== rpl44, Large ribosomal subunit protein eL28, Schizosaccharomyces pombe [O14069] ==

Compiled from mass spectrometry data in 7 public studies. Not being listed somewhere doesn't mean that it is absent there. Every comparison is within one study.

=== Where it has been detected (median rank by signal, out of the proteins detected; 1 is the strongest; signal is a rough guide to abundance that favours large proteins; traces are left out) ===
cultured cells	#120 of 1800 (4 studies, 74 to 820)

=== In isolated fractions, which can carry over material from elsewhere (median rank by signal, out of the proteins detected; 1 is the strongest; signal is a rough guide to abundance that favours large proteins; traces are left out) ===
cultured cells, culture medium	#280 of 2800 (1 study)

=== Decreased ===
Schizosaccharomyces pombe whole-cell lysates; phosphate-free medium for 8 h vs before starvation: 1.7×
Schizosaccharomyces pombe whole-cell lysates; phosphate-free medium for 12 h vs before starvation: 2.2×
Schizosaccharomyces pombe whole-cell lysates; phosphate-free medium for 24 h vs before starvation: 2.7×

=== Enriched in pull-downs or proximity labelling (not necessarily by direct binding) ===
anti-GFP pull-downs from fission yeast cells; Hap2-GFP pull-down vs untagged control: 2.4× (n=3)